Homo sapiens A0A140VJZ1, Ubiquitin carboxyl-terminal hydrolase

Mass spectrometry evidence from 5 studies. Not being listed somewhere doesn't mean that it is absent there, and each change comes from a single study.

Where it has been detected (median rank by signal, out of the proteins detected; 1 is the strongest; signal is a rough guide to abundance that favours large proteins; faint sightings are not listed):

coronary artery smooth muscle cells  #390 of 3600 (2 studies, 380 to 400)
T2 cells  #760 of 4700 (1 study)
craniopharyngioma  #1600 of 5300 (1 study)

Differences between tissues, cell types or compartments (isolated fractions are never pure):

laser-microdissected formalin-fixed paraffin-embedded lung sections from people with idiopathic pulmonary fibrosis | blood vessels vs alveoli | 2.1-fold lower (n=3)